**Rattus norvegicus Psmc3 26S proteasome regulatory subunit 6A**

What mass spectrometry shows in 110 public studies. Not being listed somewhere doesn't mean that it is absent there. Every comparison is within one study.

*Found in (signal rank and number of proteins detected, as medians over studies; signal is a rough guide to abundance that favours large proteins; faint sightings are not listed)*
  neurointermediate lobe of pituitary — rank 220 of 7400 (2 studies, 200 to 250)
  heart primordium — rank 300 of 7200 (1 study)
  primitive heart tube — rank 340 of 7100 (1 study)
  INS-1E cells — rank 380 of 6300 (2 studies, 200 to 560)
  cortical neurons — rank 350 of 3300 (2 studies)
  right atrium — rank 460 of 5700 (1 study)
  visual cortex — rank 270 of 1900 (1 study)
  oligodendrocyte precursor cells — rank 370 of 3400 (1 study)
  prostate — rank 400 of 3900 (1 study)
  cultured neuronal cells — rank 520 of 6300 (1 study)
  left atrium — rank 500 of 5600 (1 study)
  bone marrow mesenchymal stromal cells — rank 610 of 7300 (1 study)
  left ventricle — rank 530 of 5400 (1 study)
  INS-1 832/13 cells — rank 420 of 3200 (1 study)
  INS-1 cells — rank 530 of 5000 (1 study)
  RCS cells — rank 440 of 3400 (1 study)
  PC12 cells — rank 460 of 3600 (3 studies, 330 to 610)
  cardiomyocytes — rank 470 of 3500 (4 studies, 300 to 670)
  NR8383 cells — rank 480 of 3700 (2 studies, 340 to 630)
  cerebellum molecular layer — rank 570 of 5100 (1 study)
  testis — rank 450 of 3000 (4 studies, 310 to 530)
  heart ventricle — rank 380 of 2100 (1 study)
  ependymal cells — rank 290 of 1100 (1 study)
  astrocytes — rank 400 of 2200 (2 studies, 350 to 450)
  cerebellar white matter — rank 600 of 4900 (1 study)
  cardiac fibroblasts — rank 480 of 2800 (1 study)
  thymus — rank 560 of 3800 (1 study)
  spleen — rank 500 of 2600 (1 study)
  right ventricle — rank 560 of 3200 (2 studies, 540 to 580)
  lateral septum — rank 620 of 3800 (1 study)
  NR8383 macrophages — rank 380 of 1300 (1 study)
  C6 cells — rank 340 of 1100 (2 studies, 290 to 380)
  ovary — rank 530 of 2400 (1 study)
  cardiomyocyte-neuron co-culture — rank 560 of 2500 (1 study)
  muscle — rank 430 of 1400 (1 study)
  atrial cardiomyocytes — rank 760 of 4400 (1 study)
  nucleus accumbens — rank 900 of 5900 (2 studies, 520 to 1300)
  heart left ventricle — rank 670 of 3300 (4 studies, 340 to 840)
  heart — rank 650 of 3100 (12 studies, middle half 630 to 780)
  blood — rank 440 of 1400 (1 study)
  brain — rank 680 of 3200 (9 studies, middle half 560 to 780)
  lung — rank 880 of 5100 (3 studies, 760 to 1300)
  skeletal muscle — rank 630 of 2600 (2 studies, 520 to 750)
  liver — rank 700 of 3000 (14 studies, middle half 560 to 810)
  R28 cells — rank 830 of 4200 (1 study)
  plantaris muscle — rank 470 of 1100 (1 study)
  medial amygdala — rank 960 of 4500 (1 study)
  frontal cortex — rank 1100 of 5800 (2 studies, 810 to 1400)
  kidney — rank 930 of 4000 (6 studies, 690 to 1300)
  hippocampus — rank 960 of 4200 (10 studies, middle half 640 to 1000)
  kidney tubules — rank 1300 of 5900 (1 study)
  neocortex — rank 980 of 3300 (1 study)
  medial prefrontal cortex — rank 1200 of 4500 (1 study)
  spinal cord — rank 1300 of 5500 (4 studies, 950 to 1700)
  colon — rank 750 of 1800 (1 study)
  liver microtissues — rank 560 of 880 (1 study)
  glomerulus — rank 1500 of 6200 (1 study)
  trigeminal ganglion — rank 1300 of 4800 (1 study)
  spinal dorsal horn — rank 830 of 1700 (1 study)
  submandibular gland — rank 1500 of 4700 (1 study)
  primary hepatocytes — rank 1100 of 2200 (1 study)
  cochlea — rank 1200 of 2000 (1 study)
  cerebral cortex — rank 1700 of 3900 (1 study)

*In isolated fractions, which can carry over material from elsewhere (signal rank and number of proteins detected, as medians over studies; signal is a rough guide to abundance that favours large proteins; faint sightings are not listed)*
  brain, synaptic vesicles — rank 230 of 3200 (1 study)
  INS-1E cells, cytoplasm — rank 390 of 6800 (1 study)
  liver, microsomes — rank 480 of 5400 (1 study)
  cultured neurons, membranes — rank 360 of 2300 (1 study)
  NR8383 cells, culture medium — rank 210 of 780 (1 study)
  INS-1E cells, membranes — rank 850 of 9300 (1 study)
  hippocampus, synaptoneurosomes — rank 600 of 3800 (1 study)
  L6 myoblasts, membranes — rank 880 of 6200 (1 study)
  PC12 cells, culture medium — rank 500 of 1900 (1 study)
  frontal cortex, synaptosomes — rank 1000 of 6700 (1 study)
  cultured neuronal cells, culture medium — rank 730 of 2900 (1 study)
  INS-1E cells, nucleus — rank 2400 of 9300 (1 study)

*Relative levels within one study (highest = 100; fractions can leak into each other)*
  fractions of INS-1E cells: cytoplasm 100, whole 47, membranes 28, nucleus 8

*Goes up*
  membrane-enriched fraction of rat L6 myoblast cell line differentiated into myotubes | 7-day myotubes vs undifferentiated myoblasts | 1.5x (n=3)

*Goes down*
  secreted proteins in the culture medium of rat PC12 cells | VAMP7 knockout vs wild type | 2.5x (n=3)

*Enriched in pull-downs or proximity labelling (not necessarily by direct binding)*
  streptavidin pull-downs from adult rat cardiomyocytes expressing Cavβ2b-V5-APEX2, treated with biotin-phenol | biotinylated (+H2O2) vs non-activated (-H2O2) Cavβ2b-APEX2 pull-down | quantified only in with H2O2 (n=3)
  RFP-Trap pull-downs from neonatal rat ventricular myocytes | PDE2A2-mCherry pull-down vs mCherry alone | 3.3x (n=3)
  RFP-Trap pull-downs from neonatal rat ventricular myocytes | PDE3A1-mCherry pull-down vs mCherry alone | 40x (n=3)

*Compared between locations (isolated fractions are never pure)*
  Rattus norvegicus brain | synaptic vesicle fraction vs synaptosome fraction | 2.2x higher (n=3)
  Rattus norvegicus INS-1E cells | cytoplasm vs total lysate | 1.6x higher (n=3)
  Rattus norvegicus INS-1E cells | membrane fraction vs total lysate | 2x lower (n=3)
  Rattus norvegicus INS-1E cells | nucleus vs total lysate | 6.1x lower (n=3)
  Rattus norvegicus | testis vs liver, both fresh frozen | 1.5x higher (n=4)
  Rattus norvegicus | testis vs kidney | 2x higher (n=4)